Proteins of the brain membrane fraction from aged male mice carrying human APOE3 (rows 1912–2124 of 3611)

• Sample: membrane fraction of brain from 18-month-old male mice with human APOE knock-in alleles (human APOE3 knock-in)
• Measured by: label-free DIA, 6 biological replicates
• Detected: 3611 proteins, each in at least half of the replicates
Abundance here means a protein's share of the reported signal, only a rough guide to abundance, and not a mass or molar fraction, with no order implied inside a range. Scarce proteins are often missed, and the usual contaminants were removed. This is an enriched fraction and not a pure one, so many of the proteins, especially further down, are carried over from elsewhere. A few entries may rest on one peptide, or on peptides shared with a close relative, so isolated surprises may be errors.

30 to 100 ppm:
Abcg2 [Q7TMS5]: known location: cell membrane and apical cell membrane; Ablim3 [Q69ZX8]: known location: cytoplasm; Ache [P21836]: known location: synapse and secreted; Acot2 [Q9QYR9]: known location: mitochondrion; Acsf3 [Q3URE1]: known location: mitochondrion; Adgrl3 [Q80TS3]: known location: cell membrane and postsynaptic cell membrane; Arcn1 [Q5XJY5]: known location: cytoplasm and Golgi; Arhgap35 [Q91YM2]: known location: cytoplasm and cytoskeleton; Atp2a3 [Q64518]: known location: endoplasmic reticulum and sarcoplasmic reticulum membrane; Bag5 [Q8CI32]; Bcam [Q9R069]: known location: cell membrane; Bub3 [Q9WVA3]: known location: nucleus and chromosome; Cacna1a [P97445]: known location: cell membrane; Cacng8 [Q8VHW2]: known location: cell membrane and postsynaptic density membrane; Calcoco1 [Q8CGU1]: known location: cytoplasm and nucleus; Calu [O35887]: known location: endoplasmic reticulum and Golgi; Capn5 [O08688]; Cav1 [P49817]: known location: Golgi and cell membrane; Ccsap [Q8QZT2]: known location: cytoplasm and cytoskeleton; Cers1 [P27545]: known location: endoplasmic reticulum; Cfl2 [P45591]: known location: nucleus and cytoplasm; Chchd2 [Q9D1L0]: known location: nucleus and mitochondrion; Chd4 [Q6PDQ2]: known location: nucleus and cytoplasm; Cit [P49025]: known location: cytoplasm; Ckap4 [Q8BMK4]: known location: endoplasmic reticulum and cell membrane.
Ckm [P07310]: known location: cytoplasm; Clic4 [Q9QYB1]: known location: cytoplasm and cytoskeleton; Clmn [Q8C5W0]: known location: membrane and cytoplasm; Clpb [Q60649]: known location: mitochondrion; Clpp [O88696]: known location: mitochondrion; Cnpy2 [Q9QXT0]: known location: endoplasmic reticulum; Comt [O88587]: known location: cytoplasm and cell membrane; Cops7a [Q9CZ04]: known location: cytoplasm and nucleus; Cpsf7 [Q8BTV2]: known location: nucleus and cytoplasm; Cryzl2 [Q3UNZ8]; Csnk1a1 [Q8BK63]: known location: cytoplasm and cytoskeleton; Csnk2a2 [O54833]: known location: nucleus and cytoplasm; Cul3 [Q9JLV5]: known location: nucleus and Golgi; Cul5 [Q9D5V5]: known location: nucleus; Dap3 [Q9ER88]: known location: mitochondrion; Dgke [Q9R1C6]: known location: membrane and cytoplasm; Dgki [D3YWQ0]: known location: cell projection and axon; Dgkz [Q80UP3]: known location: nucleus and cytoplasm; Dhrs7 [Q9CXR1]: known location: endoplasmic reticulum; Dhx15 [O35286]: known location: nucleus and nucleolus; Dip2b [Q3UH60]: known location: cell projection and dendrite; Dmac2l [Q9CRA7]: known location: mitochondrion; Dnajb11 [Q99KV1]: known location: endoplasmic reticulum; Dock7 [Q8R1A4]: known location: cell projection and axon; Dtna [Q9D2N4]: known location: cytoplasm and synapse.
Dusp15 [Q8R4V2]: known location: cell membrane; Dusp3 [Q9D7X3]: known location: nucleus and cytoplasm; Eif2s1 [Q6ZWX6]: known location: cytoplasm and stress granule; Eif3b [Q8JZQ9]: known location: cytoplasm and stress granule; Eif4a1 [P60843]: known location: cytoplasm and perinuclear region; Elmod1 [Q3V1U8]; Emc7 [Q9EP72]: known location: endoplasmic reticulum; Emd [O08579]: known location: nucleus; Eml1 [Q05BC3]: known location: cytoplasm and perinuclear region; Eml2 [Q7TNG5]: known location: cytoplasm and cytoskeleton; Ephx1 [Q9D379]: known location: microsome membrane and endoplasmic reticulum; Epn2 [Q8CHU3]: known location: cytoplasm; Ergic1 [Q9DC16]: known location: endoplasmic reticulum and Golgi; Esyt1 [Q3U7R1]: known location: endoplasmic reticulum and cell membrane; Esyt2 [Q3TZZ7]: known location: cell membrane and endoplasmic reticulum; Etf1 [Q8BWY3]: known location: cytoplasm; Exoc4 [O35382]: known location: midbody and midbody ring; Exoc5 [Q3TPX4]: known location: cytoplasm and midbody; Faim2 [Q8K097]: known location: cell membrane and membrane raft; Frrs1l [B1AXV0]: known location: cell membrane and synapse; Fyn [P39688]: known location: cytoplasm and nucleus; Gabra3 [P26049]: known location: postsynaptic cell membrane and cell membrane; Gak [Q99KY4]: known location: cytoplasm and perinuclear region; Glrx [Q9QUH0]: known location: cytoplasm; Glrx3 [Q9CQM9]: known location: cytoplasm and cytosol.
Gripap1 [Q8VD04]: known location: early endosome membrane and recycling endosome membrane; Hgs [Q99LI8]: known location: cytoplasm and early endosome membrane; Hip1 [Q8VD75]: known location: cytoplasm and nucleus; Hmga1 [P17095]: known location: nucleus and chromosome; Homer2 [Q9QWW1]: known location: cytoplasm and cell membrane; Ilvbl [Q8BU33]: known location: endoplasmic reticulum; Inf2 [Q0GNC1]: known location: cytoplasm and perinuclear region; Ipo7 [Q9EPL8]: known location: cytoplasm and nucleus; Itfg1 [Q99KW9]: known location: secreted and membrane; Itm2c [Q91VK4]: known location: lysosome and cell membrane; Katnal1 [Q8K0T4]: known location: cytoplasm and cytoskeleton; Kcnb1 [Q03717]: known location: cell membrane and perikaryon; Kcnc1 [P15388]: known location: cell membrane and cell projection; Kiaa0513 [Q8R0A7]; Kif1a [P33173]: known location: cytoplasm and cytoskeleton; Kif21a [Q9QXL2]: known location: cytoplasm and cytoskeleton; Kif5b [Q61768]: known location: cytoplasm and cytoskeleton; Klc2 [O88448]: known location: cytoplasm and cytoskeleton; Klhdc7a [A2APT9]: known location: membrane; L2hgdh [Q91YP0]: known location: mitochondrion; Lamtor3 [O88653]: known location: late endosome membrane; Lman2 [Q9DBH5]: known location: Golgi; Lmod3 [E9QA62]: known location: cytoplasm and myofibril; Lpgat1 [Q91YX5]: known location: endoplasmic reticulum; Lrpap1 [P55302]: known location: rough endoplasmic reticulum lumen and endoplasmic reticulum.
Lrrc8a [Q80WG5]: known location: cell membrane and lysosome; Lta4h [P24527]: known location: cytoplasm; Lyrm4 [Q8K215]: known location: mitochondrion and nucleus; M6pr [P24668]: known location: lysosome; Magi2 [Q9WVQ1]: known location: cytoplasm and late endosome; Maip1 [Q8BHE8]: known location: mitochondrion; Map7d2 [A2AG50]: known location: cytoplasm and cytoskeleton; Me1 [P06801]: known location: cytoplasm; Mindy1 [Q76LS9]; Mogs [Q80UM7]: known location: endoplasmic reticulum; Mpp1 [P70290]: known location: cell membrane and cell projection; Mrpl12 [Q9DB15]: known location: mitochondrion; Mrrf [Q9D6S7]: known location: mitochondrion; Myh4 [Q5SX39]: known location: cytoplasm and myofibril; Naxd [Q9CZ42]: known location: mitochondrion; Nbea [Q9EPN1]: known location: membrane and endomembrane system; Ncln [Q8VCM8]: known location: endoplasmic reticulum; Ncoa5 [Q91W39]: known location: nucleus; Ncstn [P57716]: known location: membrane and cytoplasmic vesicle membrane; Ndufaf3 [Q9JKL4]: known location: nucleus and mitochondrion; Nf1 [Q04690]: known location: nucleus and nucleolus; Ngef [Q8CHT1]: known location: cytoplasm and membrane; Nop58 [Q6DFW4]: known location: nucleus and nucleolus; Nt5c [Q9JM14]: known location: cytoplasm; Ntrk3 [Q6VNS1]: known location: membrane.
Osbp [Q3B7Z2]: known location: cytoplasm and cytosol; Oxsr1 [Q6P9R2]: known location: cytoplasm; Pcdhga4 [Q91XY4]: known location: cell membrane; Pde1a [Q61481]: known location: cell projection and cilium; Pdpr [Q7TSQ8]: known location: mitochondrion; Pgd [Q9DCD0]: known location: cytoplasm; Pigs [Q6PD26]: known location: endoplasmic reticulum; Plxnb1 [Q8CJH3]: known location: cell membrane; Ppme1 [Q8BVQ5]; Ppp1r14a [Q91VC7]: known location: cytoplasm; Prkce [P16054]: known location: cytoplasm and cytoskeleton; Prodh [Q9WU79]: known location: mitochondrion; Prph [P15331]: known location: cytoplasm and cytoskeleton; Psma2 [P49722]: known location: cytoplasm and nucleus; Psmb4 [P99026]: known location: cytoplasm and nucleus; Psmb5 [O55234]: known location: cytoplasm and nucleus; Psmd1 [Q3TXS7]; Psmd12 [Q9D8W5]; Psmd14 [O35593]; Ptgr3 [Q8BGC4]: known location: peroxisome; Ptpmt1 [Q66GT5]: known location: mitochondrion; Ptpn23 [Q6PB44]: known location: nucleus and cytoplasm; Rab3gap2 [Q8BMG7]: known location: cytoplasm and endoplasmic reticulum; Rab4a [P56371]: known location: membrane and cytoplasm; Rab8a [P55258]: known location: cell membrane and Golgi.
Rbm8a [Q9CWZ3]: known location: nucleus and cytoplasm; Rbmx [Q9WV02]: known location: nucleus; Rgs17 [Q9QZB0]: known location: membrane and synapse; Rgs20 [Q9QZB1]: known location: membrane and nucleus; Rmnd1 [Q8CI78]: known location: mitochondrion; Rnps1 [Q99M28]: known location: nucleus and cytoplasm; Rpl10 [Q6ZWV3]: known location: cytoplasm; Rpl5 [P47962]: known location: cytoplasm and nucleus; Rps11 [P62281]: known location: cytoplasm and nucleus; Rps17 [P63276]: known location: cytoplasm and nucleus; Rps20 [P60867]: known location: cytoplasm; Ruvbl1 [P60122]: known location: nucleus and nucleoplasm; S100a1 [P56565]: known location: cytoplasm and sarcoplasmic reticulum; Sf3b1 [Q99NB9]: known location: nucleus; Shisa6 [Q3UH99]: known location: postsynaptic density membrane; Sidt1 [Q6AXF6]: known location: membrane; Sik3 [Q6P4S6]: known location: cytoplasm; Slc16a1 [P53986]: known location: cell membrane and basolateral cell membrane; Slc25a19 [Q9DAM5]: known location: mitochondrion; Slc25a20 [Q9Z2Z6]: known location: mitochondrion; Slc39a10 [Q6P5F6]: known location: cell membrane and apical cell membrane; Slc6a5 [Q761V0]: known location: cell membrane; Snx5 [Q9D8U8]: known location: endosome and early endosome; Sparcl1 [P70663]: known location: secreted and extracellular space; Spred1 [Q924S8]: known location: cell membrane and membrane.
Sqor [Q9R112]: known location: mitochondrion; Srm [Q64674]; Ssr1 [Q9CY50]: known location: endoplasmic reticulum; Ssrp1 [Q08943]: known location: nucleus and chromosome; Stk32c [Q8QZV4]; Stx16 [Q8BVI5]: known location: Golgi; Suclg2 [Q9Z2I8]: known location: mitochondrion; Sugt1 [Q9CX34]: known location: cytoplasm and nucleus; Syt3 [O35681]: known location: cell membrane and cytoplasmic vesicle; Taok1 [Q5F2E8]: known location: cytoplasm; Them6 [Q80ZW2]: known location: secreted; Thnsl1 [Q8BH55]; Tmed2 [Q9R0Q3]: known location: cytoplasmic vesicle membrane and cytoplasmic vesicle; Tmem205 [Q91XE8]: known location: membrane; Tmod1 [P49813]: known location: cytoplasm and cytoskeleton; Tmx1 [Q8VBT0]: known location: endoplasmic reticulum and mitochondrion; Tnik [P83510]: known location: nucleus and cytoplasm; Tnpo2 [Q99LG2]: known location: cytoplasm and nucleus; Tpm4 [Q6IRU2]: known location: cytoplasm and cytoskeleton; Trappc2 [Q9CQP2]: known location: cytoplasm and perinuclear region; Trim9 [Q8C7M3]: known location: cytoplasm and cell projection; Tubgcp6 [G5E8P0]: known location: cytoplasm and cytoskeleton; Txndc12 [Q9CQU0]: known location: endoplasmic reticulum; Txnrd2 [Q9JLT4]: known location: mitochondrion; Uba1y [P31254].
Ube2d2 [P62838]; Ube2d3 [P61079]: known location: cell membrane and endosome membrane; Ubr4 [A2AN08]: known location: cytoplasm and cytoskeleton; Ubxn6 [Q99PL6]: known location: cytoplasm and cytosol; Ugp2 [Q91ZJ5]: known location: cytoplasm; Uqcc1 [Q9CWU6]: known location: mitochondrion and cytoplasmic vesicle; Vcpip1 [Q8CDG3]: known location: nucleus and cytoplasm; Vkorc1l1 [Q6TEK5]: known location: endoplasmic reticulum; Vps28 [Q9D1C8]: known location: cell membrane and late endosome membrane; Vta1 [Q9CR26]: known location: cytoplasm and endosome membrane; Vwa8 [Q8CC88]: known location: mitochondrion; Wbp2 [P97765]: known location: cytoplasm and nucleus; Zdhhc5 [Q8VDZ4]: known location: cell membrane.